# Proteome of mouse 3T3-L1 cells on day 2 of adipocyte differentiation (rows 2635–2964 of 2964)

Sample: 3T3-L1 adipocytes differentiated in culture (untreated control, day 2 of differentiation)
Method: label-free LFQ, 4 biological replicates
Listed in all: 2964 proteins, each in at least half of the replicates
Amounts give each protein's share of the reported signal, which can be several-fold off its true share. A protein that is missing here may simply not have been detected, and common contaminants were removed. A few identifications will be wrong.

Gprc5b G-protein coupled receptor family C group 5 member B [29 ppm, found in 3 of 4]
Dipk2a Divergent protein kinase domain 2A [29 ppm]
Cdk18 Cyclin-dependent kinase 18 [29 ppm, found in 3 of 4]
Slc12a9 Solute carrier family 12 member 9 [29 ppm]
Tmem167a Protein kish-A [29 ppm, found in 2 of 4]
Exosc10 Exosome complex component 10 [29 ppm]
Cul2 Cullin-2 [29 ppm]
Upf2 Regulator of nonsense transcripts 2 [28 ppm]
Cfap418 Cilia- and flagella-associated protein 418 [28 ppm]
Xpnpep2 Xaa-Pro aminopeptidase 2 [28 ppm]
Aida Axin interactor, dorsalization-associated protein [28 ppm, found in 3 of 4]
Ntpcr Cancer-related nucleoside-triphosphatase homolog [28 ppm]
Trip11 Thyroid hormone receptor interactor 11 [28 ppm]
Man2c1 Alpha-mannosidase 2C1 [28 ppm]
Ptprk Receptor-type tyrosine-protein phosphatase kappa [28 ppm]
Eps8 Epidermal growth factor receptor kinase substrate 8 [28 ppm]
Mfsd10 Major facilitator superfamily domain-containing protein 10 [28 ppm]
Dnajc2 DnaJ homolog subfamily C member 2 [28 ppm]
Dctn5 Dynactin subunit 5 [28 ppm]
Arfgef2/Arfgef1 Brefeldin A-inhibited guanine nucleotide-exchange protein 2 [28 ppm]
Hsd17b8 (3R)-3-hydroxyacyl-CoA dehydrogenase [28 ppm]
Exosc5 Exosome complex component RRP46 [28 ppm]
Smad4 Mothers against decapentaplegic homolog 4 [28 ppm]
Nudcd1 NudC domain-containing protein 1 [28 ppm]
Gtf2e2 General transcription factor IIE subunit 2 [28 ppm]
Thoc2 THO complex subunit 2 [28 ppm]
Fkbp15 FK506-binding protein 15 [28 ppm]
Dip2b Disco-interacting protein 2 homolog B [28 ppm, found in 3 of 4]
FRRS1 Ferric-chelate reductase 1 [28 ppm]
Cert1 Ceramide transfer protein [27 ppm]
Agpat4 1-acyl-sn-glycerol-3-phosphate acyltransferase delta [27 ppm]
Gtf2b Transcription initiation factor IIB [27 ppm]
Pwwp3b PWWP domain-containing DNA repair factor 3B [27 ppm]
Polr1c DNA-directed RNA polymerases I and III subunit RPAC1 [27 ppm]
Cp Ceruloplasmin [27 ppm]
Pdk3 [Pyruvate dehydrogenase (acetyl-transferring)] kinase isozyme 3, mitochondrial [27 ppm]
Fto Alpha-ketoglutarate-dependent dioxygenase FTO [27 ppm]
Wdr55 WD repeat-containing protein 55 [27 ppm]
Larp4b La-related protein 4B [27 ppm]
Tbcc Tubulin-specific chaperone C [27 ppm]
Creld2 Protein disulfide isomerase Creld2 [27 ppm]
Smc4 Structural maintenance of chromosomes protein 4 [27 ppm]
Gne Bifunctional UDP-N-acetylglucosamine 2-epimerase/N-acetylmannosamine kinase [27 ppm]
Sccpdh Saccharopine dehydrogenase-like oxidoreductase [27 ppm]
Babam2 BRISC and BRCA1-A complex member 2 [27 ppm]
Tsc22d4 TSC22 domain family protein 4 [27 ppm]
Sec24a Protein transport protein Sec24A [27 ppm]
Acsl5 Long-chain-fatty-acid--CoA ligase 5 [26 ppm]
Rrp12 RRP12-like protein [26 ppm, found in 3 of 4]
Fhl3 Four and a half LIM domains protein 3 [26 ppm]
Tbc1d15 TBC1 domain family member 15 [26 ppm]
Pwp2 Periodic tryptophan protein 2 homolog [26 ppm]
Usp10 Ubiquitin carboxyl-terminal hydrolase 10 [26 ppm]
Ctr9 RNA polymerase-associated protein CTR9 homolog [26 ppm]
Mtrex Exosome RNA helicase MTR4 [26 ppm]
Gsk3a Glycogen synthase kinase-3 alpha [26 ppm]
Skic2 Superkiller complex protein 2 [26 ppm]
Fbxw8 F-box/WD repeat-containing protein 8 [26 ppm]
Dctn6 Dynactin subunit 6 [26 ppm, found in 2 of 4]
Cc2d1a Coiled-coil and C2 domain-containing protein 1A [26 ppm]
Rrp1 Ribosomal RNA processing protein 1 homolog A [26 ppm]
Rab43 Ras-related protein Rab-43 [26 ppm]
Bloc1s2 Biogenesis of lysosome-related organelles complex 1 subunit 2 [26 ppm]
Clip1 CAP-Gly domain-containing linker protein 1 [26 ppm]
Tmem120a Transmembrane protein 120A [26 ppm, found in 3 of 4]
Ccny Cyclin-Y [26 ppm]
Myo18a Unconventional myosin-XVIIIa [26 ppm]
Ptgfrn Prostaglandin F2 receptor negative regulator [26 ppm]
Cdk5rap3 CDK5 regulatory subunit-associated protein 3 [26 ppm]
Rab23 Ras-related protein Rab-23 [26 ppm]
Tulp3 Tubby-related protein 3 [26 ppm, found in 3 of 4]
Rpp30 Ribonuclease P protein subunit p30 [26 ppm]
Use1 Vesicle transport protein USE1 [26 ppm]
Cand2 Cullin-associated NEDD8-dissociated protein 2 [26 ppm]
Ythdf3 YTH domain-containing family protein 3 [25 ppm]
Scrn1 Secernin-1 [25 ppm]
Heatr1 HEAT repeat-containing protein 1 [25 ppm]
Pdk1 [Pyruvate dehydrogenase (acetyl-transferring)] kinase isozyme 1, mitochondrial [25 ppm]
Vps41 Vacuolar protein sorting-associated protein 41 homolog [25 ppm]
Aldh16a1 Aldehyde dehydrogenase family 16 member A1 [25 ppm]
Ankrd44 Serine/threonine-protein phosphatase 6 regulatory ankyrin repeat subunit B [25 ppm]
Cebpb CCAAT/enhancer-binding protein beta [25 ppm, found in 3 of 4]
Rbm26 RNA-binding protein 26 [25 ppm]
Itpr1 Inositol 1,4,5-trisphosphate-gated calcium channel ITPR1 [25 ppm]
Gga2 ADP-ribosylation factor-binding protein GGA2 [25 ppm]
Sting1 Stimulator of interferon genes protein [25 ppm]
Sec16a Protein transport protein Sec16A [25 ppm]
Prorsd1 Prolyl-tRNA synthetase associated domain-containing protein 1 [25 ppm, found in 3 of 4]
Pkd2 Polycystin-2 [25 ppm]
Mrpl1 Large ribosomal subunit protein uL1m [25 ppm]
Qtrt1 Queuine tRNA-ribosyltransferase catalytic subunit 1 [25 ppm]
Yipf4 Protein YIPF4 [25 ppm]
Zyg11b Protein zyg-11 homolog B [25 ppm]
Micu2 Calcium uptake protein 2, mitochondrial [25 ppm]
Cdc23 Cell division cycle protein 23 homolog [25 ppm]
Noc2l Nucleolar complex protein 2 homolog [25 ppm]
Galm Galactose mutarotase [25 ppm]
Cers6 Ceramide synthase 6 [24 ppm]
Uaca Uveal autoantigen with coiled-coil domains and ankyrin repeats [24 ppm]
Kdm1a Lysine-specific histone demethylase 1A [24 ppm]
Wdr6 tRNA (34-2'-O)-methyltransferase regulator WDR6 [24 ppm]
Sipa1l1 Signal-induced proliferation-associated 1-like protein 1 [24 ppm]
Vps16 Vacuolar protein sorting-associated protein 16 homolog [24 ppm]
Gigyf2 GRB10-interacting GYF protein 2 [24 ppm]
Mrps31 Small ribosomal subunit protein mS31 [24 ppm]
Dcxr L-xylulose reductase [24 ppm]
Mak16 Protein MAK16 homolog [24 ppm]
Pus7 Pseudouridylate synthase 7 homolog [24 ppm]
Agpat1 1-acyl-sn-glycerol-3-phosphate acyltransferase alpha [24 ppm]
Dcp1a mRNA-decapping enzyme 1A [24 ppm]
Pds5a Sister chromatid cohesion protein PDS5 homolog A [24 ppm]
Emg1 Ribosomal RNA small subunit methyltransferase NEP1 [24 ppm]
Pde4d 3',5'-cyclic-AMP phosphodiesterase 4D [24 ppm]
Vps45 Vacuolar protein sorting-associated protein 45 [24 ppm]
Ube2q1/Ube2q2 Ubiquitin-conjugating enzyme E2 Q1 [24 ppm]
Hectd1 E3 ubiquitin-protein ligase HECTD1 [24 ppm]
Map3k20 Mitogen-activated protein kinase kinase kinase 20 [24 ppm]
Ptprs Receptor-type tyrosine-protein phosphatase S [24 ppm]
Aldh4a1 Delta-1-pyrroline-5-carboxylate dehydrogenase, mitochondrial [24 ppm]
Lig1 DNA ligase 1 [23 ppm]
Nceh1 Neutral cholesterol ester hydrolase 1 [23 ppm]
Pigs GPI-anchor transamidase component PIGS [23 ppm]
Irf2bpl Probable E3 ubiquitin-protein ligase IRF2BPL [23 ppm]
Ubr2 E3 ubiquitin-protein ligase UBR2 [23 ppm]
Pi4ka Phosphatidylinositol 4-kinase alpha [23 ppm]
Snw1 SNW domain-containing protein 1 [23 ppm]
Ddx56 Probable ATP-dependent RNA helicase DDX56 [23 ppm]
Tor3a Torsin-3A [23 ppm]
Tceanc Transcription elongation factor A N-terminal and central domain-containing protein [23 ppm]
Supv3l1 ATP-dependent RNA helicase SUPV3L1, mitochondrial [23 ppm, found in 2 of 4]
Snrnp70 U1 small nuclear ribonucleoprotein 70 kDa [23 ppm]
Tap2 Antigen peptide transporter 2 [23 ppm]
Nup58 Nucleoporin p58/p45 [23 ppm, found in 2 of 4]
Gpatch1 G patch domain-containing protein 1 [23 ppm]
Snx4 Sorting nexin-4 [23 ppm]
Mrps30 Large ribosomal subunit protein mL65 [23 ppm]
Vcpip1 Deubiquitinating protein VCPIP1 [23 ppm]
Smg1 Serine/threonine-protein kinase SMG1 [23 ppm, found in 3 of 4]
Mea1 Male-enhanced antigen 1 [22 ppm, found in 3 of 4]
Hdgfl2 Hepatoma-derived growth factor-related protein 2 [22 ppm]
Vps18 Vacuolar protein sorting-associated protein 18 homolog [22 ppm]
Tbl1xr1 F-box-like/WD repeat-containing protein TBL1XR1 [22 ppm]
Rigi Antiviral innate immune response receptor RIG-I [22 ppm]
Ndufa7 NADH dehydrogenase [ubiquinone] 1 alpha subcomplex subunit 7 [22 ppm, found in 2 of 4]
Fam91a1 Protein FAM91A1 [22 ppm]
Mms19 MMS19 nucleotide excision repair protein homolog [22 ppm]
Sympk Symplekin [22 ppm]
Eif2d Eukaryotic translation initiation factor 2D [22 ppm]
Rfk Riboflavin kinase [22 ppm]
Ncln BOS complex subunit NCLN [22 ppm, found in 3 of 4]
Abhd5 1-acylglycerol-3-phosphate O-acyltransferase ABHD5 [22 ppm]
Saal1 Protein SAAL1 [22 ppm]
Bms1 BMS1 homolog, ribosome assembly protein (Yeast) [22 ppm]
Rad50 DNA repair protein RAD50 [22 ppm]
Thoc1 THO complex subunit 1 [22 ppm]
Cyp2f2 Cytochrome P450 2F2 [22 ppm]
Supt6h Transcription elongation factor SPT6 [22 ppm]
Utp20 Small subunit processome component 20 homolog [22 ppm]
Htt Huntingtin [22 ppm]
Plekho2 Pleckstrin homology domain-containing family O member 2 [21 ppm, found in 3 of 4]
Pus1 Pseudouridylate synthase 1 homolog [21 ppm, found in 3 of 4]
Adgra2 Adhesion G protein-coupled receptor A2 [21 ppm]
Srgap2/Srgap1 SLIT-ROBO Rho GTPase-activating protein 2 [21 ppm]
Pecr Peroxisomal trans-2-enoyl-CoA reductase [21 ppm, found in 3 of 4]
Tigar Fructose-2,6-bisphosphatase TIGAR [21 ppm]
Iqsec1 IQ motif and SEC7 domain-containing protein 1 [21 ppm]
Cog4 Conserved oligomeric Golgi complex subunit 4 [21 ppm]
Clec16a Protein CLEC16A [21 ppm]
Sufu Suppressor of fused homolog [21 ppm]
Exosc2 Exosome complex component RRP4 [21 ppm]
Aaas Aladin [21 ppm]
Rtkn Rhotekin [21 ppm]
Lifr Leukemia inhibitory factor receptor [21 ppm]
Cog6 Conserved oligomeric Golgi complex subunit 6 [21 ppm]
Ncapd2 Condensin complex subunit 1 [21 ppm]
Cpsf3 Cleavage and polyadenylation specificity factor subunit 3 [21 ppm]
Ubxn7 UBX domain-containing protein 7 [21 ppm]
Elp4 Elongator complex protein 4 [20 ppm]
Fam98a Protein FAM98A [20 ppm]
Efl1 Elongation factor-like GTPase 1 [20 ppm]
Pacs1 Phosphofurin acidic cluster sorting protein 1 [20 ppm, found in 2 of 4]
Rnmt mRNA cap guanine-N(7) methyltransferase [20 ppm]
Arhgap17 Rho GTPase-activating protein 17 [20 ppm]
Mtfr1l Mitochondrial fission regulator 1-like [20 ppm]
Mrpl10 Large ribosomal subunit protein uL10m [20 ppm]
Cog1 Conserved oligomeric Golgi complex subunit 1 [20 ppm]
Nt5c3b 7-methylguanosine phosphate-specific 5'-nucleotidase [20 ppm]
Gosr2 Golgi SNAP receptor complex member 2 [20 ppm]
Stn1 CST complex subunit STN1 [20 ppm]
Arhgef40 Rho guanine nucleotide exchange factor 40 [20 ppm]
Ube4a Ubiquitin conjugation factor E4 A [20 ppm]
Nop14 Nucleolar protein 14 [20 ppm]
Hdac4 Histone deacetylase 4 [20 ppm]
Snx33 Sorting nexin-33 [20 ppm]
Exoc3 Exocyst complex component 3 [20 ppm]
Efhd2/Efhd1 EF-hand domain-containing protein D2 [19 ppm]
Setd7 Histone-lysine N-methyltransferase SETD7 [19 ppm, found in 2 of 4]
Isca2 Iron-sulfur cluster assembly 2 homolog, mitochondrial [19 ppm]
Tubgcp2 Gamma-tubulin complex component 2 [19 ppm]
Chmp7 Charged multivesicular body protein 7 [19 ppm]
Tex10 Testis-expressed protein 10 [19 ppm]
Npr2 Atrial natriuretic peptide receptor 2 [19 ppm, found in 3 of 4]
Rfc1 Replication factor C subunit 1 [19 ppm]
Slc35b2 Adenosine 3'-phospho 5'-phosphosulfate transporter 1 [19 ppm]
Nup214 Nuclear pore complex protein Nup214 [19 ppm]
Gda Guanine deaminase [19 ppm]
Ppp4r3a Serine/threonine-protein phosphatase 4 regulatory subunit 3A [19 ppm]
Mcat Malonyl-CoA-acyl carrier protein transacylase, mitochondrial [19 ppm, found in 3 of 4]
Foxk1 Forkhead box protein K1 [19 ppm]
Vps53 Vacuolar protein sorting-associated protein 53 homolog [19 ppm]
Las1l Ribosomal biogenesis protein LAS1L [18 ppm]
Mrps23 Small ribosomal subunit protein mS23 [18 ppm]
Gorasp1 Golgi reassembly-stacking protein 1 [18 ppm]
Myd88 Myeloid differentiation primary response protein MyD88 [18 ppm]
Cebpz CCAAT/enhancer-binding protein zeta [18 ppm]
Rrp15 RRP15-like protein [18 ppm]
Pcmtd1 Protein-L-isoaspartate O-methyltransferase domain-containing protein 1 [18 ppm]
Dennd4c DENN domain-containing protein 4C [18 ppm]
Trpm7 Transient receptor potential cation channel subfamily M member 7 [18 ppm]
Sik3 Serine/threonine-protein kinase SIK3 [18 ppm]
Hdac6 Protein deacetylase HDAC6 [18 ppm]
Gopc Golgi-associated PDZ and coiled-coil motif-containing protein [17 ppm]
Ireb2 Iron-responsive element-binding protein 2 [17 ppm]
Erbin Erbin [17 ppm]
Wdr3 WD repeat-containing protein 3 [17 ppm]
Lbr Delta(14)-sterol reductase LBR [17 ppm]
Paf1 RNA polymerase II-associated factor 1 homolog [17 ppm]
Mcl1 Induced myeloid leukemia cell differentiation protein Mcl-1 homolog [17 ppm]
Impa2 Inositol monophosphatase 2 [17 ppm]
Sh3pxd2a SH3 and PX domain-containing protein 2A [17 ppm, found in 3 of 4]
Chst14 Carbohydrate sulfotransferase 14 [17 ppm, found in 3 of 4]
Thbs2 Thrombospondin-2 [17 ppm]
Gpsm1 G-protein-signaling modulator 1 [17 ppm]
Cog8 Conserved oligomeric Golgi complex subunit 8 [17 ppm]
Axl Tyrosine-protein kinase receptor UFO [17 ppm]
Prp4k Serine/threonine-protein kinase PRP4 homolog [17 ppm]
Utp4 U3 small nucleolar RNA-associated protein 4 homolog [17 ppm, found in 3 of 4]
Angptl2 Angiopoietin-related protein 2 [17 ppm]
Srp9 Signal recognition particle 9 kDa protein [17 ppm, found in 3 of 4]
Acsl4 Long-chain-fatty-acid--CoA ligase 4 [16 ppm]
Trip10 Cdc42-interacting protein 4 [16 ppm]
Cobll1 Cordon-bleu protein-like 1 [16 ppm]
Ube3c Ubiquitin-protein ligase E3C [16 ppm]
Gorab RAB6-interacting golgin [16 ppm]
Efemp2 EGF-containing fibulin-like extracellular matrix protein 2 [16 ppm]
Bcas3 BCAS3 microtubule associated cell migration factor [16 ppm]
Kyat3 Kynurenine--oxoglutarate transaminase 3 [16 ppm]
Nhlrc3 NHL repeat-containing protein 3 [16 ppm, found in 3 of 4]
Crnkl1 Crooked neck-like protein 1 [16 ppm]
Gpx4 Phospholipid hydroperoxide glutathione peroxidase GPX4 [16 ppm]
Ssbp1 Single-stranded DNA-binding protein, mitochondrial [15 ppm]
Znf638 Zinc finger protein 638 [15 ppm]
Camkk2 Calcium/calmodulin-dependent protein kinase kinase 2 [15 ppm]
Tbce Tubulin-specific chaperone E [15 ppm]
Smarca2 SWI/SNF-related matrix-associated actin-dependent regulator of chromatin subfamily A member 2 [15 ppm, found in 3 of 4]
Exoc5 Exocyst complex component 5 [15 ppm, found in 3 of 4]
Pex3 Peroxisomal biogenesis factor 3 [15 ppm]
Otud6b Deubiquitinase OTUD6B [15 ppm]
Med15 Mediator of RNA polymerase II transcription subunit 15 [14 ppm]
Llgl1 Lethal(2) giant larvae protein homolog 1 [14 ppm, found in 3 of 4]
Trmt6 tRNA (adenine(58)-N(1))-methyltransferase non-catalytic subunit TRM6 [14 ppm, found in 3 of 4]
Timm50 Mitochondrial import inner membrane translocase subunit TIM50 [14 ppm]
Pogz Pogo transposable element with ZNF domain [14 ppm]
Polr2g DNA-directed RNA polymerase II subunit RPB7 [14 ppm]
Isg20l2 Interferon-stimulated 20 kDa exonuclease-like 2 [14 ppm]
Ddx24 ATP-dependent RNA helicase DDX24 [14 ppm]
Ipo11 Importin-11 [14 ppm]
Trappc11 Trafficking protein particle complex subunit 11 [14 ppm]
Dpf2 Zinc finger protein ubi-d4 [13 ppm]
Ylpm1 YLP motif-containing protein 1 [13 ppm, found in 2 of 4]
Dst Dystonin [13 ppm, found in 2 of 4]
Wdr75 WD repeat-containing protein 75 [13 ppm]
Smpd4 Sphingomyelin phosphodiesterase 4 [13 ppm, found in 3 of 4]
Commd1 COMM domain-containing protein 1 [13 ppm]
Wdr81 WD repeat-containing protein 81 [13 ppm]
Txnip Thioredoxin-interacting protein [12 ppm]
Ttc28 Tetratricopeptide repeat protein 28 [12 ppm]
Crot Peroxisomal carnitine O-octanoyltransferase [12 ppm]
Cog3 Conserved oligomeric Golgi complex subunit 3 [12 ppm]
Notch2 Neurogenic locus notch homolog protein 2 [12 ppm, found in 2 of 4]
Ints1 Integrator complex subunit 1 [12 ppm]
Pik3c3 Phosphatidylinositol 3-kinase catalytic subunit type 3 [12 ppm]
Nelfb Negative elongation factor B [12 ppm]
Wdsub1 WD repeat, SAM and U-box domain-containing protein 1 [12 ppm]
Abcb1b/Abcb1a ATP-dependent translocase ABCB1 [11 ppm, found in 2 of 4]
Cpt1c Palmitoyl thioesterase CPT1C [11 ppm]
Zc3h7b Zinc finger CCCH type containing 7B [11 ppm]
Zc3h4 Zinc finger CCCH domain-containing protein 4 [11 ppm]
Psme4 Proteasome activator complex subunit 4 [11 ppm]
Parp4 Protein mono-ADP-ribosyltransferase PARP4 [11 ppm, found in 3 of 4]
D2hgdh D-2-hydroxyglutarate dehydrogenase, mitochondrial [11 ppm]
Srbd1 S1 RNA-binding domain-containing protein 1 [11 ppm, found in 3 of 4]
Focad Focadhesin [11 ppm]
Pbrm1 Protein polybromo-1 [10 ppm, found in 3 of 4]
Abhd11 sn-1-specific diacylglycerol lipase ABHD11 [10 ppm]
Champ1 Chromosome alignment-maintaining phosphoprotein 1 [10 ppm]
Wwc2 Protein WWC2 [10 ppm]
Cd14 Monocyte differentiation antigen CD14 [10 ppm, found in 2 of 4]
Phkb Phosphorylase b kinase regulatory subunit beta [9.9 ppm, found in 3 of 4]
Rars2 Probable arginine--tRNA ligase, mitochondrial [9.9 ppm, found in 3 of 4]
Ccdc127 Coiled-coil domain-containing protein 127 [9.7 ppm, found in 2 of 4]
Abcd4 Lysosomal cobalamin transporter ABCD4 [9.7 ppm]
Virma Protein virilizer homolog [9.6 ppm]
Brat1 Integrator complex assembly factor BRAT1 [9.2 ppm]
Lipe Hormone-sensitive lipase [9.1 ppm]
Slc25a42 Mitochondrial coenzyme A transporter SLC25A42 [9.1 ppm]
Mettl21A Protein N-lysine methyltransferase METTL21A [8.9 ppm]
Dnaaf5 Dynein axonemal assembly factor 5 [8.9 ppm]
Dpp9 Dipeptidyl peptidase 9 [8.7 ppm]
Mapre3 Microtubule-associated protein RP/EB family member 3 [8.4 ppm, found in 2 of 4]
Dock5 Dedicator of cytokinesis protein 5 [8.4 ppm]
Nop9 Nucleolar protein 9 [8.3 ppm]
Agt Angiotensinogen [8.3 ppm]
Ppp3r1 Calcineurin subunit B type 1 [8 ppm, found in 3 of 4]
Cdc73 Parafibromin [7.9 ppm]
Pml Protein PML [7.4 ppm]
Lcn2 Neutrophil gelatinase-associated lipocalin [7.2 ppm, found in 3 of 4]
Tgfb1i1 Transforming growth factor beta-1-induced transcript 1 protein [7.1 ppm]
Gemin2 Gem-associated protein 2 [7.1 ppm]
Gle1 mRNA export factor GLE1 [6.9 ppm]
Ppp1r10 Serine/threonine-protein phosphatase 1 regulatory subunit 10 [6.2 ppm]
Rufy1 RUN and FYVE domain-containing protein 1 [5.8 ppm, found in 2 of 4]
Gbp7 Guanylate-binding protein 7 [5.3 ppm]
Prg4 Proteoglycan 4 [5.2 ppm]
Slc11a2 Natural resistance-associated macrophage protein 2 [5.1 ppm, found in 2 of 4]
Pcm1 Pericentriolar material 1 protein [4.9 ppm, found in 2 of 4]
Pafah2 Platelet-activating factor acetylhydrolase 2, cytoplasmic [4.3 ppm, found in 2 of 4]
Gtpbp3 5-taurinomethyluridine-[tRNA] synthase subunit GTPB3, mitochondrial [4.1 ppm]
Sap18 Histone deacetylase complex subunit SAP18 [3.4 ppm, found in 2 of 4]
Serpina3g/Serpina3f Serine protease inhibitor A3G [0.2 ppm]